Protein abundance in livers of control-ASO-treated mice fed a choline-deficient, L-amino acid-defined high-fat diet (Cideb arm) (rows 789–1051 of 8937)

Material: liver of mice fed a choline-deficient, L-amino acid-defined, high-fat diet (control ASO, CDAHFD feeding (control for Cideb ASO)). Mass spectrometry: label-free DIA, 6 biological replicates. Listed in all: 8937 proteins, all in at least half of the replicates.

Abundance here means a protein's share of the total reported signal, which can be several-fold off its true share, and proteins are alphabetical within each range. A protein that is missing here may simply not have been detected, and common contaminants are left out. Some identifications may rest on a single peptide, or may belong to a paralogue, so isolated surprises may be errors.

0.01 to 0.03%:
Aadat Kynurenine/alpha-aminoadipate aminotransferase, mitochondrial [Q9WVM8]
Abcb11 Bile salt export pump [Q9QY30]
Acad10 Acyl-CoA dehydrogenase family member 10 [Q8K370]
Acad8 Isobutyryl-CoA dehydrogenase, mitochondrial [Q9D7B6]
Acot13 Acyl-coenzyme A thioesterase 13 [Q9CQR4]
Acsm3 Acyl-coenzyme A synthetase ACSM3, mitochondrial [Q3UNX5]
Actr2 Actin-related protein 2 [P61161]
Actr3 Actin-related protein 3 [Q99JY9]
Acy1 Aminoacylase-1 [Q99JW2]
Adh5 Alcohol dehydrogenase class-3 [P28474]
Adhfe1 Hydroxyacid-oxoacid transhydrogenase, mitochondrial [Q8R0N6]
Ahsa1 Activator of 90 kDa heat shock protein ATPase homolog 1 [Q8BK64]
Aldh5a1 Succinate-semialdehyde dehydrogenase, mitochondrial [Q8BWF0]
Anp32b Acidic leucine-rich nuclear phosphoprotein 32 family member B [Q9EST5]
Anpep Aminopeptidase N [P97449]
Anxa4 Annexin A4 [P97429]
Anxa7 Annexin A7 [Q07076]
Ap2a2 AP-2 complex subunit alpha-2 [P17427]
Apeh Acylamino-acid-releasing enzyme [Q8R146]
Apmap Adipocyte plasma membrane-associated protein [Q9D7N9]
Apoh Beta-2-glycoprotein 1 [Q01339]
Asph Aspartyl/asparaginyl beta-hydroxylase [Q8BSY0]
Atox1 Copper transport protein ATOX1 [O08997]
Atp2a2 Sarcoplasmic/endoplasmic reticulum calcium ATPase 2 [O55143]
Atp5mk ATP synthase F(0) complex subunit k, mitochondrial [Q78IK2]
Auh Methylglutaconyl-CoA hydratase, mitochondrial [Q9JLZ3]
Azgp1 Zinc-alpha-2-glycoprotein [Q64726]
Bbox1 Gamma-butyrobetaine dioxygenase [Q924Y0]
Bckdhb 2-oxoisovalerate dehydrogenase subunit beta, mitochondrial [Q6P3A8]
Bpnt1 3'(2'),5'-bisphosphate nucleotidase 1 [Q9Z0S1]
Ca1 Carbonic anhydrase 1 [P13634]
Ca5a Carbonic anhydrase 5A, mitochondrial [P23589]
Cand1 Cullin-associated NEDD8-dissociated protein 1 [Q6ZQ38]
Cap1 Adenylyl cyclase-associated protein 1 [P40124]
Carhsp1 Calcium-regulated heat stable protein 1 [Q9CR86]
Cbr4 3-oxoacyl-[acyl-carrier-protein] reductase [Q91VT4]
Cbs Cystathionine beta-synthase [Q91WT9]
Ccs Copper chaperone for superoxide dismutase [Q9WU84]
Cct7 T-complex protein 1 subunit eta [P80313]
Cdc42 Cell division control protein 42 homolog [P60766]
Ces1e Carboxylesterase 1E [Q64176]
Chchd3 MICOS complex subunit Mic19 [Q9CRB9]
Clic1 Chloride intracellular channel protein 1 [Q9Z1Q5]
Clic4 Chloride intracellular channel protein 4 [Q9QYB1]
Cltb Clathrin light chain B [Q6IRU5]
Cluh Clustered mitochondria protein homolog [Q5SW19]
Col1a1 Collagen alpha-1(I) chain [P11087]
Col6a1 Collagen alpha-1(VI) chain [Q04857]
Col6a2 Collagen alpha-2(VI) chain [Q02788]
Copa Coatomer subunit alpha [Q8CIE6]
Copb2 Coatomer subunit beta' [O55029]
Cope Coatomer subunit epsilon [O89079]
Copg1 Coatomer subunit gamma-1 [Q9QZE5]
Copz1 Coatomer subunit zeta-1 [P61924]
Coq9 Ubiquinone biosynthesis protein COQ9, mitochondrial [Q8K1Z0]
Coro1b Coronin-1B [Q9WUM3]
Cox6a1 Cytochrome c oxidase subunit 6A1, mitochondrial [P43024]
Cp Ceruloplasmin [Q61147]
Cpq Carboxypeptidase Q [Q9WVJ3]
Crip2 Cysteine-rich protein 2 [Q9DCT8]
Cstb Cystatin-B [Q62426]
Ctnna2/Ctnna1 Catenin alpha-2 [Q61301]
Ctsa Lysosomal protective protein [P16675]
Ctsc Dipeptidyl peptidase 1 [P97821]
Cttn Src substrate cortactin [Q60598]
Cyp2c23 Cytochrome P450 2C44 [E9Q5K4]
Cyp2j5 Cytochrome P450 2J5 [O54749]
Cyp4v2 Cytochrome P450 4V2 [Q9DBW0]
Ddx1 ATP-dependent RNA helicase DDX1 [Q91VR5]
Dhfr Dihydrofolate reductase [P00375]
Dnaja1 DnaJ homolog subfamily A member 1 [P63037]
Dnajb11 DnaJ homolog subfamily B member 11 [Q99KV1]
Dnase2 Deoxyribonuclease-2-alpha [P56542]
Dpp3 Dipeptidyl peptidase 3 [Q99KK7]
Ehd1/Ehd3 EH domain-containing protein 1 [Q9WVK4]
Eif2s1 Eukaryotic translation initiation factor 2 subunit 1 [Q6ZWX6]
Eif2s2 Eukaryotic translation initiation factor 2 subunit 2 [Q99L45]
Eif3a Eukaryotic translation initiation factor 3 subunit A [P23116]
Eif3b Eukaryotic translation initiation factor 3 subunit B [Q8JZQ9]
Eif3f Eukaryotic translation initiation factor 3 subunit F [Q9DCH4]
Eif3h Eukaryotic translation initiation factor 3 subunit H [Q91WK2]
Eif3k Eukaryotic translation initiation factor 3 subunit K [Q9DBZ5]
Eif4a2 Eukaryotic initiation factor 4A-II [P10630]
Eif4g1 Eukaryotic translation initiation factor 4 gamma 1 [Q6NZJ6]
Eif6 Eukaryotic translation initiation factor 6 [O55135]
Eppk1 Epiplakin [Q8R0W0]
Etf1 Eukaryotic peptide chain release factor subunit 1 [Q8BWY3]
Faah Fatty-acid amide hydrolase 1 [O08914]
Fads1 Acyl-CoA (8-3)-desaturase [Q920L1]
Fads2 Acyl-CoA 6-desaturase [Q9Z0R9]
Fech Ferrochelatase, mitochondrial [P22315]
Fis1 Mitochondrial fission 1 protein [Q9CQ92]
Fkbp15 FK506-binding protein 15 [Q6P9Q6]
Fkbp3 Peptidyl-prolyl cis-trans isomerase FKBP3 [Q62446]
Fkbp4 Peptidyl-prolyl cis-trans isomerase FKBP4 [P30416]
Fus RNA-binding protein FUS [P56959]
Gcat 2-amino-3-ketobutyrate coenzyme A ligase, mitochondrial [O88986]
Gch1 GTP cyclohydrolase 1 [Q05915]
Gda Guanine deaminase [Q9R111]
Glod4 Glyoxalase domain-containing protein 4 [Q9CPV4]
Glyctk Glycerate kinase [Q8QZY2]
Gne Bifunctional UDP-N-acetylglucosamine 2-epimerase/N-acetylmannosamine kinase [Q91WG8]
Gsr Glutathione reductase, mitochondrial [P47791]
Gstm7 Glutathione S-transferase Mu 7 [Q80W21]
Gstt2 Glutathione S-transferase theta-2 [Q61133]
Gys2 Glycogen [starch] synthase, liver [Q8VCB3]
H2-L H-2 class I histocompatibility antigen, L-D alpha chain [P01897]
Hacd3 Very-long-chain (3R)-3-hydroxyacyl-CoA dehydratase 3 [Q8K2C9]
Hao1 2-Hydroxyacid oxidase 1 [Q9WU19]
Hdgf Hepatoma-derived growth factor [P51859]
Hexb Beta-hexosaminidase subunit beta [P20060]
Hnrnpa1 Heterogeneous nuclear ribonucleoprotein A1 [P49312]
Hnrnpd Heterogeneous nuclear ribonucleoprotein D0 [Q60668]
Hnrnpm Heterogeneous nuclear ribonucleoprotein M [Q9D0E1]
Hprt1 Hypoxanthine-guanine phosphoribosyltransferase [P00493]
Hykk Hydroxylysine kinase [Q5U5V2]
Iah1 Isoamyl acetate-hydrolyzing esterase 1 homolog [Q9DB29]
Ide Insulin-degrading enzyme [Q9JHR7]
Idh3a Isocitrate dehydrogenase [NAD] subunit alpha, mitochondrial [Q9D6R2]
Ido2 Indoleamine 2,3-dioxygenase 2 [Q8R0V5]
Inhca Inhibitor of carbonic anhydrase [Q9DBD0]
Isoc1 Isochorismatase domain-containing protein 1 [Q91V64]
Itih2 Inter-alpha-trypsin inhibitor heavy chain H2 [Q61703]
Jup Junction plakoglobin [Q02257]
Keg1 Glycine N-acyltransferase-like protein Keg1 [Q9DCY0]
Khdrbs3/Khdrbs1/Khdrbs2 KH domain-containing, RNA-binding, signal transduction-associated protein 3 [Q9R226]
Khsrp Far upstream element-binding protein 2 [Q3U0V1]
Kpnb1 Importin subunit beta-1 [P70168]
L2hgdh L-2-hydroxyglutarate dehydrogenase, mitochondrial [Q91YP0]
Letm1 Mitochondrial proton/calcium exchanger protein [Q9Z2I0]
Lpcat3 Lysophospholipid acyltransferase 5 [Q91V01]
Lrpprc Leucine-rich PPR motif-containing protein, mitochondrial [Q6PB66]
Lta4h Leukotriene A-4 hydrolase [P24527]
Lum Lumican [P51885]
Lypla1 Acyl-protein thioesterase 1 [P97823]
Man1a1 Mannosyl-oligosaccharide 1,2-alpha-mannosidase IA [P45700]
Map4 Microtubule-associated protein 4 [P27546]
Marcks Myristoylated alanine-rich C-kinase substrate [P26645]
Mbl1 Mannose-binding protein A [P39039]
Mccc1 Methylcrotonoyl-CoA carboxylase subunit alpha, mitochondrial [Q99MR8]
Mccc2 Methylcrotonoyl-CoA carboxylase beta chain, mitochondrial [Q3ULD5]
Mettl26 Methyltransferase-like 26 [Q9DCS2]
Mia3 Transport and Golgi organization protein 1 homolog [Q8BI84]
Mlec Malectin [Q6ZQI3]
Mlycd Malonyl-CoA decarboxylase, mitochondrial [Q99J39]
Mmut Methylmalonyl-CoA mutase, mitochondrial [P16332]
Mogs Mannosyl-oligosaccharide glucosidase [Q80UM7]
Mri1 Methylthioribose-1-phosphate isomerase [Q9CQT1]
Mtch2 Mitochondrial carrier homolog 2 [Q791V5]
Mvp Major vault protein [Q9EQK5]
Myg1 MYG1 exonuclease [Q9JK81]
Nadk2 NAD kinase 2, mitochondrial [Q8C5H8]
Naprt Nicotinate phosphoribosyltransferase [Q8CC86]
Nars1 Asparagine--tRNA ligase, cytoplasmic [Q8BP47]
Naxe NAD(P)H-hydrate epimerase [Q8K4Z3]
Ndufa12 NADH dehydrogenase [ubiquinone] 1 alpha subcomplex subunit 12 [Q7TMF3]
Ndufab1 Acyl carrier protein, mitochondrial [Q9CR21]
Ndufb4 NADH dehydrogenase [ubiquinone] 1 beta subcomplex subunit 4 [Q9CQC7]
Ndufs2 NADH dehydrogenase [ubiquinone] iron-sulfur protein 2, mitochondrial [Q91WD5]
Ndufv3 NADH dehydrogenase [ubiquinone] flavoprotein 3, mitochondrial [Q8BK30]
Nedd8 Ubiquitin-like protein NEDD8 [P29595]
Npm1 Nucleophosmin [Q61937]
Ola1 Obg-like ATPase 1 [Q9CZ30]
Oplah 5-oxoprolinase [Q8K010]
Paics Bifunctional phosphoribosylaminoimidazole carboxylase/phosphoribosylaminoimidazole succinocarboxamide synthetase [Q9DCL9]
Pcyt1a Choline-phosphate cytidylyltransferase A [P49586]
Pdxk Pyridoxal kinase [Q8K183]
Pdzk1 Na(+)/H(+) exchange regulatory cofactor NHE-RF3 [Q9JIL4]
Pex11a Peroxisomal membrane protein 11A [Q9Z211]
Pgd 6-phosphogluconate dehydrogenase, decarboxylating [Q9DCD0]
Pgls 6-phosphogluconolactonase [Q9CQ60]
Pgp Glycerol-3-phosphate phosphatase [Q8CHP8]
Phyh Phytanoyl-CoA dioxygenase, peroxisomal [O35386]
Plg Plasminogen [P20918]
Plin2 Perilipin-2 [P43883]
Plpbp Pyridoxal phosphate homeostasis protein [Q9Z2Y8]
Pmm2 Phosphomannomutase 2 [Q9Z2M7]
Pnpt1 Polyribonucleotide nucleotidyltransferase 1, mitochondrial [Q8K1R3]
Pon3 Serum paraoxonase/lactonase 3 [Q62087]
Ppa2 Inorganic pyrophosphatase 2, mitochondrial [Q91VM9]
Ppid Peptidyl-prolyl cis-trans isomerase D [Q9CR16]
Ppif Peptidyl-prolyl cis-trans isomerase F, mitochondrial [Q99KR7]
Ppme1 Protein phosphatase methylesterase 1 [Q8BVQ5]
Prxl2a Peroxiredoxin-like 2A [Q9CYH2]
Psmb7 Proteasome subunit beta type-7 [P70195]
Psmb8 Proteasome subunit beta type-8 [P28063]
Psmc2 26S proteasome regulatory subunit 7 [P46471]
Psmc3 26S proteasome regulatory subunit 6A [O88685]
Psmc6 26S proteasome regulatory subunit 10B [P62334]
Psmd13 26S proteasome non-ATPase regulatory subunit 13 [Q9WVJ2]
Psmd2 26S proteasome non-ATPase regulatory subunit 2 [Q8VDM4]
Psmd7 26S proteasome non-ATPase regulatory subunit 7 [P26516]
Ptgr3 Prostaglandin reductase-3 [Q8BGC4]
Pycr3 Pyrroline-5-carboxylate reductase 3 [Q9DCC4]
Rab14 Ras-related protein Rab-14 [Q91V41]
Rab18 Ras-related protein Rab-18 [P35293]
Rab2b/Rab2a Ras-related protein Rab-2B [P59279]
Rab6a Ras-related protein Rab-6A [P35279]
Ranbp1 Ran-specific GTPase-activating protein [P34022]
Rbmxl1/Rbmx RNA binding motif protein, X-linked-like-1 [Q91VM5]
Rdh16f2 Cis-retinol/3alpha hydroxysterol short-chain dehydrogenase-like protein [Q8K3M1]
Reep6 Receptor expression-enhancing protein 6 [Q9JM62]
Rer1 Protein RER1 [Q9CQU3]
Retsat All-trans-retinol 13,14-reductase [Q64FW2]
Rmdn3 Regulator of microtubule dynamics protein 3 [Q3UJU9]
Rnpep Aminopeptidase B [Q8VCT3]
Rpl35a Large ribosomal subunit protein eL33 [O55142]
Rpl36a Large ribosomal subunit protein eL42 [P83882]
Rpl8 Large ribosomal subunit protein uL2 [P62918]
Rps27 Small ribosomal subunit protein eS27 [Q6ZWU9]
Rtcb RNA-splicing ligase RtcB homolog [Q99LF4]
Samm50 Sorting and assembly machinery component 50 homolog [Q8BGH2]
Scarb1 Scavenger receptor class B member 1 [Q61009]
Sdf2l1 Stromal cell-derived factor 2-like protein 1 [Q9ESP1]
Sds L-serine dehydratase/L-threonine deaminase [Q8VBT2]
Sec11a Signal peptidase complex catalytic subunit SEC11A [Q9R0P6]
Sec13 Protein SEC13 homolog [Q9D1M0]
Serpina1e Alpha-1-antitrypsin 1-5 [Q00898]
Serpinc1 Antithrombin-III [P32261]
Sfpq Splicing factor, proline- and glutamine-rich [Q8VIJ6]
Skp1 S-phase kinase-associated protein 1 [Q9WTX5]
Slc25a12 Electrogenic aspartate/glutamate antiporter SLC25A12, mitochondrial [Q8BH59]
Slc25a22 Mitochondrial glutamate carrier 1 [Q9D6M3]
Slc31a1 High affinity copper uptake protein 1 [Q8K211]
Slc67a1 Solute carrier family 22 member 18 [Q78KK3]
Slco1b2 Solute carrier organic anion transporter family member 1B2 [Q9JJL3]
Snrpd3 Small nuclear ribonucleoprotein Sm D3 [P62320]
Snx1/Snx2 Sorting nexin-1 [Q9WV80]
Sptan1 Spectrin alpha chain, non-erythrocytic 1 [P16546]
Sqor Sulfide:quinone oxidoreductase, mitochondrial [Q9R112]
Srsf1 Serine/arginine-rich splicing factor 1 [Q6PDM2]
Ssb Lupus La protein homolog [P32067]
Steap4 Metalloreductase STEAP4 [Q923B6]
Syncrip Heterogeneous nuclear ribonucleoprotein Q [Q7TMK9]
Tagln2 Transgelin-2 [Q9WVA4]
Tardbp TAR DNA-binding protein 43 [Q921F2]
Tars3/Tars1 Threonine--tRNA ligase 2, cytoplasmic [Q8BLY2]
Tln1 Talin-1 [P26039]
Tmco1 Calcium load-activated calcium channel [Q921L3]
Tmed9 Transmembrane emp24 domain-containing protein 9 [Q99KF1]
Tmem19 Transmembrane protein 19 [Q91W52]
Tmem30a Cell cycle control protein 50A [Q8VEK0]
Tomm22 Mitochondrial import receptor subunit TOM22 homolog [Q9CPQ3]
Tpm4 Tropomyosin alpha-4 chain [Q6IRU2]
Tpmt Thiopurine S-methyltransferase [O55060]
Ttc39c Tetratricopeptide repeat protein 39C [Q8VE09]
Tubb2a/Tubb2b Tubulin beta-2A chain [Q7TMM9]
Tubb6/Tubb3 Tubulin beta-6 chain [Q922F4]
Txndc12 Thioredoxin domain-containing protein 12 [Q9CQU0]
Ube2i SUMO-conjugating enzyme UBC9 [P63280]
Ube2k Ubiquitin-conjugating enzyme E2 K [P61087]
Ube2l3 Ubiquitin-conjugating enzyme E2 L3 [P68037]
Ufd1 Ubiquitin recognition factor in ER-associated degradation protein 1 [P70362]
Uggt1 UDP-glucose:glycoprotein glucosyltransferase 1 [Q6P5E4]
Ugt2b35 UDP-glucuronosyltransferase [Q8BJL9]
Uqcr10 Cytochrome b-c1 complex subunit 9 [Q8R1I1]
Uqcrfs1 Cytochrome b-c1 complex subunit Rieske, mitochondrial [Q9CR68]
Uqcrq Cytochrome b-c1 complex subunit 8 [Q9CQ69]
Vps26a Vacuolar protein sorting-associated protein 26A [P40336]
Vps35 Vacuolar protein sorting-associated protein 35 [Q9EQH3]
Vtn Vitronectin [P29788]
Wdr1 WD repeat-containing protein 1 [O88342]
Ywhaq 14-3-3 protein theta [P68254]